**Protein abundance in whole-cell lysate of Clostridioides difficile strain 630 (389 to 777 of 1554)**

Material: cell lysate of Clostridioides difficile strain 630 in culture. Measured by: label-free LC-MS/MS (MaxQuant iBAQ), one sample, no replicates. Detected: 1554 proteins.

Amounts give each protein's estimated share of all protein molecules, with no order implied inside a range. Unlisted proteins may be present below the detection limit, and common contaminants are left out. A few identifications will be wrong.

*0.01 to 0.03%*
accA (Acetyl-coenzyme A carboxylase carboxyl transferase subunit alpha) [Q187P7]; accB (Biotin carboxyl carrier protein of acetyl-CoA carboxylase) [Q187Q0]; accC (Acetyl-CoA carboxylase subunit) [Q187P8]; accD (Acetyl-coenzyme A carboxylase carboxyl transferase subunit beta) [Q187P6]; alaS (Alanine--tRNA ligase) [Q18BE7]; ansB (L-asparaginase) [Q182K2]; argG (Argininosuccinate synthase) [Q186Z6]; aroK (Shikimate kinase) [Q187E9]; asnA (Aspartate--ammonia ligase) [Q183C9]; atpG (ATP synthase gamma chain) [Q180W7]; bcp (Putative thiol peroxidase) [Q187D3]; bglA4 (6-phospho-beta-glucosidase, bglA4) [Q184V1]; bglF5 (PTS system, beta-glucoside-specific IIABC component, bglF5) [Q184X5]; bglG2 (Transcription antiterminator, PTS operon regulator, bglG2) [Q184V4]; bglG4 (Transcription antiterminator, PTS operon regulator, bglG4) [Q184X6]; bipA (GTP-binding protein BipA) [Q185Q6]; buk2 (Probable butyrate kinase) [Q181W4]; carA (Carbamoyl-phosphate synthase small chain) [Q181J1]; carB1 (Carbamoyl-phosphate synthase large chain) [Q181J0]; cat2 (4-hydroxybutyrate CoA transferase) [Q185L2]; cbiF (Cobalt-precorrin-4 C(11)-methyltransferase (Cobalt-precorrin-3 methylase)) [Q180S3]; ccpA (Transcriptional regulator, LacI family) [Q18AR8]; CD630_00030 (Putative RNA-binding mediating protein) [Q18C87]; CD630_00190 (Putative glycosyl transferase) [Q18CA1].
CD630_00550 (Putative tRNA/rRNA methyltransferase, TrmH family, group3) [Q18CE0]; CD630_00650 (Putative NADP-dependent deshydrogenase) [Q18CF0]; CD630_00930 (Ribosomal protein L14E/L6E/L27E-like) [Q18CI3]; CD630_01140 (Putative atp/gtp-binding protein) [Q18CK2]; CD630_02120 (Putative sulfatase) [Q18CV3]; CD630_02300 (Putative flagellar biosynthesis protein) [Q18CW6]; CD630_02380 (Flagellar protein FliT) [Q18CX8]; CD630_02400 (Glycosyltransferase) [Q18CX6]; CD630_02410 (Flagella glycosylation phosphoserine phosphatase) [Q18CY3]; CD630_03290 (M18 family aminopeptidase) [Q18D72]; CD630_03300 (Phospholipase, patatin family) [Q18D71]; CD630_03920 (Putative radical SAM-family protein) [Q188H9]; CD630_04510 (Putative dioxygenase) [Q188P2]; CD630_05280 (Putative amidohydrolase) [Q188X2]; CD630_05590 (Transcriptional regulator, ArsR family) [Q189A5]; CD630_05610 (Putative aldo/keto reductase putative ferredoxin) [Q189A3]; CD630_05670 (DegV family protein) [Q189B0]; CD630_05770 (Hydrolase) [Q189C2]; CD630_06480 (Transcriptional regulator, GntR family) [Q189J4]; CD630_07040 (Putative metal-dependent phosphohydrolase) [Q189P8]; CD630_07060 (4fe-4s binding domain protein) [Q189Q2]; CD630_07121 (Uncharacterized protein) [F3Y5Y4]; CD630_07140 (Tetratricopeptide repeat protein) [Q189R1]; CD630_07250 (Bifunctional carbon monoxide dehydrogenase/acetyl-CoA synthase, subunit delta) [Q189S1].
CD630_07260 (Bifunctional carbon monoxide dehydrogenase/acetyl-CoA synthase, delta subunit) [Q189S0]; CD630_07270 (Bifunctional carbon monoxide dehydrogenase/acetyl-CoA synthase, methyltransferase subunit) [Q189S6]; CD630_07350 (DUF3842 family protein) [Q189S9]; CD630_07560 (Putative nitroreductase) [Q189V2]; CD630_07610 (Putative ATP-dependent RNA helicase) [Q189V7]; CD630_07790 (Putative amidohydrolase, M20D peptidase family) [Q189X4]; CD630_07850 (ABC-type transport system, ATP-binding protein) [Q189Y0]; CD630_08180 (6-phospho-beta-glucosidase) [Q18A15]; CD630_08370 (Putative nitroreductase) [Q18A30]; CD630_08410 (5-aminoimidazole-4-carboxamide ribonucleotide transformylase) [Q18A34]; CD630_08500 (Putative NifU-like protein) [Q18A43]; CD630_08870 (Transcriptional regulator, GntR family) [Q18A76]; CD630_08940 (Putative iron-dependent hydrogenase) [Q18A86]; CD630_08980 (UPF0371 protein CD630_08980) [Q18A92]; CD630_09100 (Putative phage protein) [Q18AA3]; CD630_09410 (Putative phage protein) [Q184B6]; CD630_09930 (Putative thioesterase) [Q18AJ5]; CD630_09960 (SpoOJ/ParA/ParB/repB family protein) [Q18AJ7]; CD630_10050 (Putative NAD-dependent malic enzyme) [Q18AK8]; CD630_10080 (S1 rna binding domain protein) [Q18AK5]; CD630_10480 (Phosphoesterase) [Q18AQ0]; CD630_10710 (UPF0291 protein CD630_10710) [Q18AS6]; CD630_10720 (M18 family aminopeptidase) [Q18AS5]; CD630_10790 (Transcriptional regulator, LysR family) [Q18AT1].
CD630_10830 (PTS system, IIB component) [Q18AT4]; CD630_11220 (Transcriptional regulator, RmlC-type) [Q18AY1]; CD630_11560 (Transglutaminase-like domain-containing protein) [Q18B20]; CD630_11580 (Putative radical SAM-superfamily protein) [Q18B18]; CD630_11590 (DUF2344 domain-containing protein) [Q18B17]; CD630_11650 (Rna-binding protein, yhby family) [Q18B26]; CD630_12190 (DUF3866 family protein) [Q18B83]; CD630_12280 (Putative peptidase, U32 family) [Q18B88]; CD630_12540 (UPF0109 protein CD630_12540) [Q18BB7]; CD630_12610 (Vitamin B12-dependent ribonucleotide reductase) [Q18BC3]; CD630_12640 (Uncharacterized protein) [Q18BC7]; CD630_13071 (YlxR domain-containing protein) [Q18BH1]; CD630_13080 (Ribosomal protein L7Ae/L30e/S12e/Gadd45) [Q18BH0]; CD630_13560 (Putative CBS domain-containing protein) [Q18BL8]; CD630_13830 (Transcriptional regulator, GntR family) [Q18BQ4]; CD630_14000 (DUF3867 domain-containing protein) [Q18BR7]; CD630_14010 (Putative isochorismatase) [Q18BR6]; CD630_14041 (Coenzyme PQQ synthesis protein D (PqqD)) [Q18BS2]; CD630_14100 (Putative hydrolase, HAD superfamily, subfamily IIB) [Q18BS7]; CD630_14170 (Putative ATP-binding protein) [Q18BT6]; CD630_14960 (DUF1002 domain-containing protein) [Q18C18]; CD630_16420 (Uncharacterized protein) [Q186J5]; CD630_16520 (Putative tellurium resistance protein) [Q186K8]; CD630_16740 (Putative NADPH-dependent FMN reductase) [Q186N1].
CD630_17100 (Putative NAD(P)-binding protein) [Q186R8]; CD630_17150 (Putative molybdenum cofactor sulfurase) [Q186S2]; CD630_17170 (DUF917 domain-containing protein) [Q186S6]; CD630_17180 (Putative hydantoinase) [X1W3M5]; CD630_17220 (Putative transcriptional regulator) [Q186T0]; CD630_17281 (Uncharacterized protein) [F3Y5U0]; CD630_17500 (Putative CoA enzyme activase) [Q186V6]; CD630_17820 (Two-component response regulator) [Q186Z2]; CD630_17920 (Putative L-threonine 3-dehydrogenase) [Q187A2]; CD630_19340 (Uncharacterized protein) [Q187P5]; CD630_19690 (Putative oligonucleotide binding regulator) [Q187S8]; CD630_19720 (Putative peptidase, M20A family) [Q187T4]; CD630_19730 (Aluminum resistance protein) [Q187T3]; CD630_19801 (Thiamine-binding protein domain-containing protein) [Q187U2]; CD630_20480 (Transcriptional regulator, RpiR family) [Q188B6]; CD630_20610 (LUD domain-containing protein) [Q188D0]; CD630_20690 (Putative molybdopterin cofactor biosynthesis protein) [Q188D6]; CD630_21100 (Transaldolase) [Q185P9]; CD630_21140 (Two-component response regulator) [Q185Q1]; CD630_21540 (Putative ATP/GTP-binding protein) [Q185U1]; CD630_21620 (Putative GCN5-related N-acetyltransferase-like protein) [Q185U9]; CD630_21740 (ABC-type transport system,cystine/aminoacid-family extracellular solute-binding protein) [Q185W2]; CD630_21770 (ABC-type transport system,cystine/aminoacid-family extracellular solute-binding protein) [Q185W5]; CD630_22270 (Putative radical SAM superfamily lipoprotein) [Q186B3].
CD630_22490 (Putative ATPase) [Q185C3]; CD630_23360 (Putative toxic anion resistance protein) [Q185L1]; CD630_23590 (Putative hydrolase, HAD superfamily, subfamily IIB) [Q185N0]; CD630_23650 (ABC-type transport system,nitrate/sulfonate/taurine extracellular solute-binding protein) [Q185N5]; CD630_23680 (Uncharacterized protein) [Q185N9]; CD630_23820 (Putative pyridoxal phosphate-dependent transferase) [Q181W7]; CD630_24120 (Putative transcriptional repressor ccpn) [Q181Z7]; CD630_24340 (DUF4342 domain-containing protein) [Q182C1]; CD630_24470 (Putative histidine triad (HIT) protein) [Q182D4]; CD630_24590 (Putative glucokinase, ROK family) [Q182E6]; CD630_25010 (Putative hydrolase, HAD superfamily, IIB subfamily) [Q182I7]; CD630_25090 (Putative glycoside hydrolase, family 4) [Q182J3]; CD630_25120 (PTS system, glucose-like IIA component) [Q182J6]; CD630_25230 (Putative hydrolase) [Q182K9]; CD630_25470 (Glycoside hydrolase 123 catalytic domain-containing protein) [Q182N4]; CD630_25500 (ABC-type transport system, sugar-family extracellular solute-binding protein) [Q182N7]; CD630_25610 (Putative phosphatase) [Q182P9]; CD630_25730 (Putative hydrolase, HAD superfamily, subfamily IA) [Q182R1]; CD630_26190 (Putative cell-division initiation protein DivIVA) [Q182V3]; CD630_26260 (UPF0210 protein CD630_26260) [Q182V9]; CD630_26680 (Transcription antiterminator, licT family) [Q183A3]; CD630_26920 (Putative threonine-phosphate decarboxylase) [Q183C6]; CD630_27050 (Putative amidohydrolase) [Q183D9]; CD630_27160 (Uncharacterized protein) [Q183F1].
CD630_27170 (Putative sporulation protein) [Q183F0]; CD630_27480 (Putative acyltransferase) [Q183I2]; CD630_28420 (Nitrilase (Carbon-nitrogen hydrolase)) [Q183S8]; CD630_28430 (Putative zinc-binding dehydrogenase) [Q183S7]; CD630_28660 (Putative modulator of DNA gyrase, peptidase U62) [Q183U8]; CD630_28790 (Uncharacterized protein) [Q183W3]; CD630_30300 (PTS system, glucose-like IIBC component) [Q184L8]; CD630_30310 (Transcription antiterminator, PTS operon regulator) [Q184L9]; CD630_30430 (Transglutaminase-like domain-containing protein) [Q184N0]; CD630_32520 (ribonucleoside-diphosphate reductase) [Q17ZZ5]; CD630_32690 (Putative oligoendopeptidase F, M3B family) [Q180B4]; CD630_33100 (Putative D-isomer specific 2-hydroxyacid dehydrogenase) [Q180F5]; CD630_33300 (Transcriptional regulator, HTH-type Tn916-like,CTn6-Orf6) [Q180H4]; CD630_33550 (Putative nitroreductase) [Q180K0]; CD630_33570 (Putative protease/amidase) [Q180K2]; CD630_33980 (Putative hydrolase, NUDIX family) [Q180P7]; CD630_34400 (Putative glycoside hydrolase-type carbohydrate-binding protein) [Q180T9]; CD630_34650 (Uncharacterized CBS domain protein) [Q180W2]; CD630_34820 (Threonylcarbamoyl-AMP synthase) [Q180X9]; CD630_35250 (ABC-type transport system, iron-family extracellular solute-binding protein) [Q181C3]; CD630_35430 (Nicotinate phosphoribosyltransferase) [Q181E1]; CD630_35480 (Putative YaaT-like protein involved in sporulation or related to DNA replication) [Q181E9]; CD630_35701 (Uncharacterized protein) [Q181H1]; CD630_35810 (S-adenosylmethionine-dependent methyltransferase domain-containing protein) [Q181I3].
CD630_35950 (Aminopeptidase) [Q181J7]; CD630_36070 (Putative iron-sulfur assembly protein) [Q181L1]; CD630_36090 (Uncharacterized protein) [Q181L3]; CD630_36560 (Uncharacterized protein) [Q181Q9]; CD630_36680 (Transcriptional regulator, TPR family) [Q181S0]; CD630_36690 (Putative exported protein) [Q181S4]; CD630_36700 (Putative cysteine desulfurase family protein) [Q181S2]; cinA (Putative competence-damage inducible protein) [Q18BS8]; clpB (Chaperone protein ClpB) [Q187Y8]; cmk (Cytidylate kinase) [Q187C4]; coaBC (Coenzyme A biosynthesis bifunctional protein CoaBC) [Q182S7]; coaX (Type III pantothenate kinase) [Q181F7]; cobB (Cobyrinate a,c-diamide synthase) [Q180T2]; cobT (Nicotinate-nucleotide--dimethylbenzimidazole phosphoribosyltransferase) [Q180T6]; cooS (Carbon monoxide dehydrogenase) [Q18CR1]; cwp19 (Cell surface protein cwp19) [Q183K2]; cwp22 (Putative cell wall protein cwp22) [Q183E7]; cynT (Carbonic anhydrase) [Q186A4]; dapA2 (4-hydroxy-tetrahydrodipicolinate synthase) [Q17ZW8]; dapB2 (4-hydroxy-tetrahydrodipicolinate reductase) [Q17ZX4]; dapF (Diaminopimelate epimerase) [Q182T1]; dapG (Aspartokinase) [Q18BI5]; dltA (D-alanine--poly(phosphoribitol) ligase subunit 1) [Q183T6]; dnaA (Chromosomal replication initiator protein DnaA) [Q18C85].
dnaJ (Chaperone protein DnaJ) [Q182E7]; engB (Probable GTP-binding protein EngB) [Q180E5]; ffh (Signal recognition particle protein) [Q18BB4]; flgE (Flagellar basal body protein) [Q18CZ4]; fliD (Flagellar hook-associated protein 2) [Q18CX9]; fliN1 (Flagellar motor switch phosphatase FliN1) [Q18D12]; fmt (Methionyl-tRNA formyltransferase) [Q182S2]; folP (Dihydropteroate synthase) [Q18BX0]; ftsY (Signal recognition particle receptor FtsY) [Q18BB1]; fur (Transcriptional regulator, Fur family) [Q18BE9]; glmU (Bifunctional protein GlmU) [Q181B4]; glnA (Glutamine synthetase) [Q18BL0]; gmk (Guanylate kinase) [Q182S8]; gpsA (Glycerol-3-phosphate dehydrogenase) [Q182W5]; gtaB1 (UTP--glucose-1-phosphate uridylyltransferase) [Q180Y5]; hemC (Porphobilinogen deaminase) [Q180R9]; hisK (Histidinol-phosphatase (HolPase)) [Q189T7]; hisS (Histidine--tRNA ligase) [Q183H5]; hslO (33 kDa chaperonin) [Q17ZW5]; iorB (Indole pyruvate ferredoxin/flavodoxin oxidoreductase) [Q181W6]; iscS1 (Cysteine desulfurase) [Q189U9]; ispA (Geranyltranstransferase) [Q18B64]; ispH (4-hydroxy-3-methylbut-2-enyl diphosphate reductase) [Q187C6]; lepA (Elongation factor 4) [Q182F4].
lexA (LexA repressor) [Q187P1]; ltaE (Low specificity L-threonine aldolase) [Q182T0]; lysA (Diaminopimelate decarboxylase) [Q188C1]; lysC (Aspartokinase) [Q188C0]; malY (Bifunctional protein: cystathionine beta-lyase / repressor) [Q184L6]; manC (Putative mannose-1-phosphate guanylyltransferase) [Q183L6]; mcsB (Protein-arginine kinase) [Q18CB0]; mgsA (Methylglyoxal synthase) [Q18B16]; mnmA (tRNA-specific 2-thiouridylase MnmA) [Q18BE2]; mnmG (tRNA uridine 5-carboxymethylaminomethyl modification enzyme MnmG) [Q181S8]; mtlA (PTS system, mannitol-specific, IICB component) [Q185K8]; mtlF (PTS system, mannitol-specific, EIIA component) [Q185K6]; mtnN (5-methylthioadenosine/S-adenosylhomocysteine nucleosidase) [Q182U5]; murF (UDP-N-acetylmuramoyl-tripeptide--D-alanyl-D-alanine ligase) [Q182Y9]; murG (UDP-N-acetylglucosamine--N-acetylmuramyl-(pentapeptide) pyrophosphoryl-undecaprenol N-acetylglucosamine transferase) [Q182Y6]; murI (Glutamate racemase) [Q181G1]; nagB (Glucosamine-6-phosphate deaminase) [Q18AL0]; npdA (NAD-dependent protein deacetylase) [Q18BG4]; nrdD (Anaerobic ribonucleoside triphosphate reductase) [Q18CJ6]; nudF (Putative hydrolase, NUDIX family) [Q18B82]; nusB (Transcription antitermination protein NusB) [Q18B61]; pflA (Pyruvate formate-lyase-activating enzyme) [Q189V6]; pflD (Pyruvate formate-lyase) [Q180C6]; pgmA (Alpha-phosphoglucomutase) [Q183L5].
plsX (Phosphate acyltransferase) [Q18B41]; pmi (Mannose-6-phosphate isomerase (Phosphomannose isomerase) (PMI) (Phosphohexomutase)) [Q182H9]; polA (DNA polymerase I) [Q18AY7]; ppdK (Pyruvate, phosphate dikinase) [Q181Z4]; prmA (Ribosomal protein L11 methyltransferase) [Q182D8]; prsA (Peptidylprolyl isomerase) [Q185D5]; ptb1 (Phosphate butyryltransferase (Phosphotransbutyrylase)) [Q189Q9]; purC (Phosphoribosylaminoimidazole-succinocarboxamide synthase) [Q18CV5]; purE (N5-carboxyaminoimidazole ribonucleotide mutase) [Q18CV6]; pyrD (Dihydroorotate dehydrogenase B (NAD(+)), catalytic subunit) [Q18CS6]; pyrF (Orotidine 5-phosphate decarboxylase) [Q181J5]; pyrK (Dihydroorotate dehydrogenase electron transfer subunit) [Q18CS7]; recA (Protein RecA) [Q18BJ4]; rho (Transcription termination factor Rho) [Q180Y6]; rimP (Ribosome maturation factor RimP) [Q18BH3]; rnfD (Electron transport complex subunit D) [Q18B00]; rnpA (Ribonuclease P protein component) [Q181T2]; rny (Ribonuclease Y) [Q18BJ3]; rpiB1 (Ribose-5-phosphate isomerase B1 (Phosphoriboisomerase B)) [Q185J3]; rsbW (Serine-protein kinase RsbW) [Q18C93]; rsfS (Ribosomal silencing factor RsfS) [Q182L0]; rsmA (Ribosomal RNA small subunit methyltransferase A) [Q181C1]; scoC (HPr kinase/phosphorylase) [Q180Q7]; secE (Protein translocase subunit SecE) [Q18CE2].
SecY (Protein translocase subunit SecY) [Q18CH6]; selA (L-seryl-tRNA(Sec) selenium transferase) [Q182I2]; selD (Selenide, water dikinase) [Q182I1]; serS1A (Serine--tRNA ligase) [Q183S4]; sigA1 (RNA polymerase sigma factor SigA) [Q18BX5]; sseA (3-mercaptopyruvate sulfurtransferase) [Q18C56]; terD1 (Tellurium resistance protein terD1) [Q186J1]; tgt (Queuine tRNA-ribosyltransferase) [Q183P1]; thrB (Homoserine kinase) [Q185Q8]; thrC (Threonine synthase) [Q185Q9]; tmk (Thymidylate kinase) [Q181E7]; trxB3 (Thioredoxin reductase) [Q185M7]; uppS (Isoprenyl transferase) [Q185S4]; XdhD (Xanthine dehydrogenase subunit XdhD,molybdopterin-binding) [Q188G6].

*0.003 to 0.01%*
aroE1 (Shikimate dehydrogenase (NADP(+))) [Q187E7]; aroF1 (3-deoxy-D-arabino-heptulosonate 7-phosphate synthase) [Q187E1]; cbiH (Cobalt-precorrin-3B C(17)-methyltransferase (Cobalt-precorrin-3 methyltransferase) (Cobalt-precorrin-3 methylase)) [Q180S0]; CD630_00070 (Putative spore protein) [Q18C91]; CD630_00120 (Putative small-molecule-binding protein) [Q18C96]; CD630_00290 (Putative membrane protein) [Q18CB1]; CD630_01590 (Putative enzyme, glyoxalase family) [Q18CP6]; CD630_03450 (Putative GTP pyrophosphokinase) [Q18D82]; CD630_03500 (Nucleotidase) [Q18D90]; CD630_04040 (DUF1904 domain-containing protein) [Q188J0]; CD630_04220 (Putative conjugative transposon protein Tn1549-like, CTn2-Orf17) [Q188L3]; CD630_05440 (Putative ornithine cyclodeaminase) [Q188Y6]; CD630_05450 (Putative lipoprotein) [Q188Y7]; CD630_07010 (Cell division protein ZapA) [Q189P5]; CD630_07240 (Bifunctional carbon monoxide dehydrogenase/acetyl-CoA synthase,nickel-inserting subunit) [Q189S2]; CD630_07810 (Putative penicillin-binding protein) [Q189X7]; CD630_08810 (Band 7 domain-containing protein) [Q18A72].
CD630_08970 (Uncharacterized protein) [Q18A93]; CD630_09461 (Putative phage protein) [Q184A9]; CD630_09580 (Putative phage protein) [Q183Z2]; CD630_10530 (Putative oligonucleotide binding protein possibly involved in recognition/discrimination or editing of prolyl-tRNA) [Q18AQ2]; CD630_12150 (Putative thiamine diphosphokinase) [Q18B79]; CD630_12160 (Copper transporter) [Q18B78]; CD630_12170 (Putative glycosyl transferase, family 2) [Q18B77]; CD630_13250 (Putative tRNA 2-selenouridine synthase,selenophosphate-dependent Rhodanese-like domain protein) [Q18BI8]; CD630_14570 (GTP cyclohydrolase 1 type 2 homolog) [Q18BX9]; CD630_14970 (Type I restriction enzyme R protein N-terminal domain-containing protein) [Q18C17]; CD630_15100 (LUD domain-containing protein) [Q18C30]; CD630_15190 (Putative acyltransferase) [Q18C37]; CD630_15420 (Fic family protein) [Q18C64]; CD630_15951 (Ferredoxin) [F3Y633]; CD630_16370 (Putative calcium-transporting ATPase) [Q186J2]; CD630_18830 (Transcriptional regulator, AraC family) [Q187J4]; CD630_20620 (DUF4003 domain-containing protein) [Q188C9].
CD630_21690 (Putative iron-sulfur binding protein) [Q185V8]; CD630_21720 (ABC-type transport system,cystine/aminoacid-family ATP-binding protein) [Q185W1]; CD630_22580 (DUF6398 domain-containing protein) [Q185D3]; CD630_23610 (ABC-type transport system,nitrate/sulfonate/taurine ATP-binding protein) [Q185N2]; CD630_23980 (Putative 2-thiocytidine tRNA biosynthesis protein TtcA) [Q181Y4]; CD630_25020 (Putative pyridoxal phosphate-dependent transferase) [Q182I8]; CD630_25320 (Aminotransferase, alanine--glyoxylate transaminase) [Q182L9]; CD630_25890 (Probable endoribonuclease YicC) [Q182S9]; CD630_26390 (Polyphenol oxidase) [Q182X4]; CD630_27370 (Putative nitrilase/cyanide hydratase and apolipoprotein N-acyltransferase) [Q183H2]; CD630_27490 (Putative radical SAM-family protein) [Q183I6]; CD630_28670 (Putative regulatory protease, U62 family) [Q183V5]; CD630_29630 (L,D-TPase catalytic domain-containing protein) [Q184F4]; CD630_30050 (Transcriptional regulator, IclR family) [Q184J6]; CD630_30140 (PTS system, mannose-specfic IIB component) [Q184K5]; CD630_30730 (Putative membrane protein) [Q184R1]; CD630_32210 (Putative peptidase, M20D family) [Q17ZW3].
CD630_32500 (DUF4364 family protein) [Q17ZZ7]; CD630_33110 (DUF3783 domain-containing protein) [Q180F4]; CD630_34000 (Nucleotide-binding protein CD630_34000) [Q180P8]; CD630_34050 (Putative iron-only hydrogenase,electron-transferring subunit HymA-like) [Q180Q3]; CD630_34770 (Putative dCMP deaminase) [Q180X5]; CD630_34810 (Protein-tyrosine phosphatase reductase) [Q180Y0]; CD630_35440 (Transcriptional regulator, AsnC/Lrp family) [Q181E4]; CD630_35680 (Veg protein) [Q181H0]; CD630_36040 (Nad dependent epimerase/dehydratase family protein) [Q181K7]; CD630_36730 (Putative stage 0 sporulation protein,DNA-binding protein Spo0J-like) [Q181S5]; cheY (Chemotaxis protein CheY) [Q188X9]; coaD (Phosphopantetheine adenylyltransferase) [Q182P5]; cobA (Bifunctional uroporphyrinogen-III methyltransferase/uroporphyrinogen-III synthase) [Q180R8]; cspD (Cold shock protein D) [Q185I5]; eam (Glutamate 2,3-aminomutase) [Q185C5]; ecfA1 (Energy-coupling factor transporter ATP-binding protein EcfA1) [Q18CJ0]; eutC (Ethanolamine ammonia-lyase small subunit) [Q187M6].
fabZ (3-hydroxyacyl-[acyl-carrier-protein] dehydratase FabZ) [Q18CL9]; flgM (Negative regulator of flagellin synthesis (Anti-sigma-d factor)) [Q18CW7]; fliG (Flagellar motor switch protein FliG) [Q18CZ0]; fliM (Flagellar motor switch protein FliM) [Q18D13]; fliN (Flagellar motor switch protein FliN) [Q18CW8]; folC (Folylpolyglutamate synthase) [Q17ZZ4]; folK (2-amino-4-hydroxy-6-hydroxymethyldihydropteridinepyrophosphokinase) [Q18BX4]; fruABC (PTS system, fructose-specific IIABC component) [Q185E0]; ftsH2 (ATP-dependent zinc metalloprotease FtsH) [Q181G0]; gapN (Glyceraldehyde-3-phosphate dehydrogenase (NADP(+)) (GADPH)) [Q189C4]; grdD (Glycine reductase complex component C subunit alpha (Protein PC alpha)) [Q185M1]; guaD (Guanine deaminase (Guanase) (Guanine aminase) (Guanine aminohydrolase) (GAH)) [Q186L8]; hflX (GTPase HflX) [Q189Y8]; hisA (1-(5-phosphoribosyl)-5-[(5-phosphoribosylamino)methylideneamino] imidazole-4-carboxamide isomerase) [Q18C71]; iorA (Indolepyruvate oxidoreductase subunit IorA) [Q181W5]; ispE (4-diphosphocytidyl-2-C-methyl-D-erythritol kinase) [Q181G8]; ispF (2-C-methyl-D-erythritol 2,4-cyclodiphosphate synthase) [Q18CD3].
ispG (4-hydroxy-3-methylbut-2-en-1-yl diphosphate synthase (flavodoxin)) [Q185R7]; lplA (Lipoate--protein ligase) [Q186L0]; metQ (ABC-type transport system, methionine-specific substrate-binding lipoprotein) [Q18C11]; miaA (tRNA dimethylallyltransferase) [Q187T5]; moaB (Molybdenum cofactor biosynthesis protein MoaB) [Q186S1]; moaC (Cyclic pyranopterin monophosphate synthase) [Q186S3]; mrnC (Mini-ribonuclease 3) [Q18CD4]; murE (UDP-N-acetylmuramoyl-L-alanyl-D-glutamate--2,6-diaminopimelate ligase) [Q182Z8]; nanA (N-acetylneuraminate lyase) [Q185B3]; obg (GTPase Obg) [Q18B27]; pepA (Probable cytosol aminopeptidase) [Q18BF9]; pheA (Bifunctional P-protein, chorismate mutase/prephenate dehydratase) [Q187E6]; pth (Peptidyl-tRNA hydrolase) [Q181A2]; purR (Transcriptional regulator, Purine operon repressor) [Q181B6]; pyrC (Dihydroorotase) [Q18C47]; rimM (Ribosome maturation factor RimM) [Q18BB6]; rnfC (Electron transport complex subunit C) [Q18AZ5].
rpmJ (Large ribosomal subunit protein bL36) [Q18CI1]; selB (Selenocysteinyl-tRNA-specific translation factor) [Q182I0]; ssuA (ABC-type transport system,alkanesulfonates-family extracellular solute-binding protein) [Q18C04]; stk (Putative serine/threonine-protein kinase and phosphatase) [Q182R7]; thiI (Probable tRNA sulfurtransferase) [Q189U8]; trxB2 (Thioredoxin reductase) [Q185Q5]; tsaD (tRNA N6-adenosine threonylcarbamoyltransferase) [Q18CP0]; uvrA (UvrABC system protein A) [Q180Q9]; xdhB (Xanthine dehydrogenase subunit XdhB,FAD-binding) [Q188G8].